## Zea mays LOC100273201 (KOW domain-containing protein)

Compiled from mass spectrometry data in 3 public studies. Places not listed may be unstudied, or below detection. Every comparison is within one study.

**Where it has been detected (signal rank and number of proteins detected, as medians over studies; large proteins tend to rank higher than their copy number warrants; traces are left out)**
* leaf [no. 660 of 1500 (3 studies, 140 to 1000)]

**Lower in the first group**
* low nitrogen (10% N) vs high nitrogen (100% N) [leaves of popcorn inbred line P2 (high nitrogen use efficiency) at V6 stage]: 18× (n=3)
* PEG osmotic stress vs control in tolerant line [leaves of popcorn maize seedlings of the osmotic-tolerant inbred line 1824-2]: 3.5× (n=3)
* PEG osmotic stress vs control in sensitive line [leaves of popcorn maize seedlings of the osmotic-sensitive inbred line 1877-3]: 2.9× (n=3)